# Nup214 (Nuclear pore complex protein Nup214) in Mus musculus [Q80U93] (entries 1 to 173 of 346)

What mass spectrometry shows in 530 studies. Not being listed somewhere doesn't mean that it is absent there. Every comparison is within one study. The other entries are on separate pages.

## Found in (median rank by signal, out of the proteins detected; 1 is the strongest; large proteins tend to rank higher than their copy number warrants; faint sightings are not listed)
blood myeloid cells  #170 of 6000 (1 study)
B16-F10 cells  #350 of 7400 (1 study)
MH22a cells  #330 of 6300 (1 study)
ML-1 cells  #410 of 7000 (1 study)
colon epithelium (Mus musculus with Citrobacter rodentium)  #440 of 6300 (1 study)
blood progenitor cells  #600 of 8300 (1 study)
lymph node T cells  #560 of 7000 (1 study)
B16 cells  #500 of 5600 (1 study)
KP-1 cells  #410 of 3600 (1 study)
E0771 cells  #600 of 6000 (1 study)
spermatogonia  #660 of 5900 (2 studies, 630 to 680)
LLC cells  #680 of 5500 (1 study)
Th2 cells  #860 of 7200 (2 studies, 800 to 910)
spermatocytes  #860 of 7000 (1 study)
KPK cells  #630 of 3700 (1 study)
retinal progenitor cells  #760 of 4700 (1 study)
embryo head  #950 of 7400 (1 study)
MutuDC cells  #920 of 6400 (1 study)
CGR8 cells  #920 of 6000 (1 study)
blastocyst  #800 of 4400 (3 studies, 710 to 1100)
podocytes  #1000 of 7400 (1 study)
reticulocytes  #610 of 2500 (1 study)
cytotoxic T cells  #1000 of 6600 (5 studies, 830 to 1200)
fibroblasts  #1000 of 6400 (2 studies, 760 to 1200)
Ba/F3 cells  #880 of 4900 (3 studies, 860 to 1300)
head  #960 of 5800 (1 study)
activated B cells  #1100 of 7800 (2 studies, 740 to 1500)
T cells  #1000 of 6100 (3 studies, 850 to 1100)
posterior presomitic mesoderm  #1100 of 7400 (1 study)
activated CD4+ T cells  #880 of 4600 (2 studies, 620 to 1100)
embryo  #960 of 5400 (2 studies, 870 to 1000)
somites  #1100 of 7500 (1 study)
activated splenocytes  #930 of 5000 (1 study)
kidney medullary cells  #850 of 4200 (1 study)
induced regulatory T cells  #830 of 3800 (1 study)
anterior presomitic mesoderm  #1200 of 7500 (1 study)
late 2-cell embryo  #1000 of 5200 (2 studies, 920 to 1100)
preCFU-E bone marrow progenitors  #930 of 4400 (1 study)
IMG microglial cells  #1200 of 7700 (2 studies, 1200 to 1300)
hepatoma cells  #1300 of 8600 (1 study)
MIN6 cells  #1100 of 5600 (2 studies, 87 to 2000)
Th17 cells  #960 of 4600 (2 studies)
naive CD4+ T cells  #840 of 3500 (4 studies, 620 to 1600)
hematopoietic stem cells  #1000 of 5100 (2 studies)
mIMCD-3 cells  #1000 of 5100 (2 studies, 830 to 1200)
colon epithelial cells  #1000 of 4700 (5 studies, 660 to 1700)
CD8+ T cells  #1200 of 6500 (15 studies, middle half 880 to 1400)
lung fibroblasts  #1300 of 7100 (1 study)
preMegE bone marrow progenitors  #980 of 4200 (1 study)
spleen B cells  #1200 of 5900 (2 studies)
embryonic stem cells  #1100 of 4900 (26 studies, middle half 830 to 1300)
LM3 cells  #1200 of 5800 (1 study)
testis  #1200 of 5900 (7 studies, 1000 to 2800)
naive CD8+ T cells  #1100 of 4700 (2 studies, 550 to 1600)
late 1-cell embryo  #1100 of 5200 (2 studies, 930 to 1300)
fetal liver HSPCs  #960 of 3800 (1 study)
gastruloids  #1100 of 5000 (1 study)
AML cells  #1200 of 5600 (1 study)
osteoclasts  #920 of 3400 (1 study)
pluripotent stem cells  #1300 of 7000 (1 study)
CD4+ T cells  #1300 of 6600 (8 studies, middle half 1100 to 1500)
BMA3.1A7 cells  #1200 of 5500 (1 study)
glomeruli  #1600 of 9700 (1 study)
forebrain  #1400 of 7600 (1 study)
neocortex  #1200 of 5100 (1 study)
iKras PDAC cells  #1200 of 5100 (1 study)
bone marrow pro/pre-B cells  #1100 of 4200 (1 study)
lung adenocarcinoma cells  #1200 of 5500 (1 study)
Neuro-2a cells  #1400 of 6900 (3 studies, 870 to 1500)
J774A.1 cells  #1300 of 5900 (1 study)
spinal cord neural stem cells  #1300 of 5400 (1 study)
BV-2 cells  #1400 of 6100 (4 studies, 680 to 2200)
CLU177 cells  #1200 of 4100 (1 study)
tenocytes  #1400 of 6200 (1 study)
neural stem cells  #1200 of 4000 (3 studies, 920 to 1700)
leukemia stem cells  #1400 of 6100 (2 studies, 1200 to 1700)
NIH-3T3 cells  #1300 of 4900 (7 studies, 820 to 1800)
B cells  #1500 of 6000 (3 studies, 370 to 1600)
neuroblastoma tumor  #1700 of 8200 (2 studies, 1600 to 1800)
spleen T cells  #1100 of 3300 (1 study)
liver sinusoidal endothelial cells  #1600 of 6500 (1 study)
N9 microglia  #1500 of 6300 (1 study)
muscle satellite cells  #1000 of 2700 (1 study)
spinal cord stem cell cultures  #1400 of 4900 (1 study)
lineage-negative bone marrow cells  #1300 of 4000 (1 study)
hepatocytes  #1600 of 6600 (3 studies, 980 to 1900)
skin fibroblasts  #1500 of 5400 (1 study)
MII oocytes  #1500 of 5200 (2 studies, 1300 to 1700)
RAW264.7 cells  #1500 of 5100 (4 studies, 880 to 1700)
NSC-34 cells  #1600 of 6300 (1 study)
intestinal epithelial cells  #1800 of 7300 (1 study)
mini-oocytes  #1600 of 6000 (1 study)
cardiac outflow tract  #1600 of 6200 (1 study)
embryonic cerebral cortex  #1600 of 6200 (2 studies, 1200 to 2100)
round spermatids  #1600 of 6100 (2 studies, 1400 to 1800)
immortalized macrophages  #1200 of 3400 (2 studies, 1100 to 1400)
T-cell blasts  #1400 of 4100 (1 study)
bEnd.3 cells  #1600 of 5300 (2 studies, 1100 to 2000)
primary neurons  #2100 of 9200 (1 study)
spleen  #1800 of 6600 (11 studies, middle half 1600 to 2200)
neural progenitor cells  #1500 of 4600 (2 studies, 1400 to 1600)
astrocytes  #1800 of 6800 (2 studies, 1400 to 2300)
intestinal organoids  #1500 of 4600 (3 studies, 1400 to 2100)
cortical neurons (Mus musculus with West Nile virus)  #1500 of 4800 (1 study)
embryonic fibroblasts  #1600 of 5500 (23 studies, middle half 1200 to 1900)
ovary  #1800 of 6900 (2 studies, 1800 to 1900)
cancer-associated fibroblasts  #1700 of 5500 (1 study)
bone marrow-derived macrophages  #1800 of 6100 (9 studies, middle half 1300 to 2300)
muscle stem cells  #1700 of 5900 (2 studies, 1700 to 1800)
dorsal root ganglion macrophages  #980 of 1900 (1 study)
full-grown oocytes  #1400 of 3800 (2 studies)
femur  #1800 of 6200 (1 study)
mast cells  #1900 of 6600 (1 study)
peritoneal mast cells  #1600 of 4700 (1 study)
Pfa1 cells  #1500 of 4100 (1 study)
intestinal crypts  #1500 of 3800 (2 studies, 1400 to 1500)
forearm bone  #1900 of 6400 (1 study)
bone marrow monocytes  #1500 of 4100 (1 study)
MEF cells  #1700 of 5100 (1 study)
peritoneal exudate cells  #1700 of 4700 (1 study)
inhibitory forebrain neurons  #1500 of 3800 (1 study)
blood basophils  #1500 of 3700 (1 study)
pre-B cells  #1300 of 3000 (2 studies, 970 to 1700)
lung tumor-derived cells  #1000 of 1800 (1 study)
microglia  #1800 of 5600 (10 studies, middle half 1500 to 2200)
Hoxb8 progenitor cells  #1700 of 4800 (1 study)
Hoxb8-FL cells  #1300 of 2600 (1 study)
neural retina  #2000 of 6200 (2 studies, 1800 to 2200)
primary myoblasts  #1800 of 5000 (2 studies, 1300 to 2200)
thymus  #2200 of 7900 (2 studies, 2000 to 2400)
cecal submucosal edema  #1100 of 2100 (1 study)
circle of Willis  #1600 of 4000 (1 study)
macrophages  #1900 of 5500 (2 studies, 1700 to 2000)
C2C12 cells  #2000 of 6100 (2 studies, 1700 to 2200)
colon  #2200 of 7500 (5 studies, 1000 to 3700)
bone marrow  #2300 of 7600 (2 studies, 2100 to 2400)
natural killer cells  #1800 of 4600 (2 studies, 1200 to 2300)
liver endothelial cells  #1700 of 4100 (1 study)
pelvis  #2000 of 6100 (1 study)
cortical astrocytes  #2100 of 6500 (1 study)
NCU10K cells  #1600 of 3600 (1 study)
pancreatic cancer organoids  #1900 of 5100 (1 study)
forebrain excitatory neurons  #1800 of 4700 (1 study)
Pfa1 embryonic fibroblasts  #1400 of 2800 (1 study)
EpH4 cells  #1100 of 1800 (1 study)
tail tendon  #1300 of 2300 (1 study)
small intestine epithelium  #1800 of 4200 (2 studies, 1700 to 1800)
AML12 cells  #1700 of 4100 (3 studies, 1700 to 1800)
RAW264.7 cells (Mus musculus with Streptococcus suis)  #1500 of 2800 (1 study)
intestine  #2100 of 6000 (4 studies, 1500 to 3700)
pancreatic cancer cells  #2300 of 7100 (1 study)
mammary tumor cells  #1500 of 2700 (1 study)
lens  #1600 of 3100 (2 studies)
bone marrow neutrophils  #1800 of 4000 (3 studies, 1500 to 2000)
immortalized bone marrow-derived macrophages  #1900 of 4400 (5 studies, 820 to 2300)
pancreatic epithelial cells  #2100 of 5400 (1 study)
glomerulus  #2300 of 6200 (4 studies, 2000 to 3100)
pericytes  #2100 of 5000 (1 study)
small cell lung cancer cells  #2300 of 5700 (1 study)
cortical neurons  #2300 of 5800 (6 studies, 1400 to 3300)
nucleus pulposus  #2000 of 4300 (1 study)
proximal colon  #2300 of 5900 (1 study)
oocytes  #1800 of 3600 (4 studies, 1200 to 2500)
γδT17 cells  #2400 of 6100 (1 study)
distal colon  #2400 of 6000 (1 study)
small intestine  #2400 of 6000 (2 studies, 2300 to 2500)
ileum  #2400 of 6100 (1 study)
Hepa 1-6 cells  #2700 of 7800 (1 study)
hematopoietic progenitor cells  #2500 of 6600 (1 study)
calvarial osteoblasts  #2200 of 4800 (1 study)
lung neutrophils  #2000 of 4000 (2 studies, 1800 to 2200)
CT26 cells  #1500 of 2100 (1 study)
alveolar type 2 cells  #1900 of 3700 (1 study)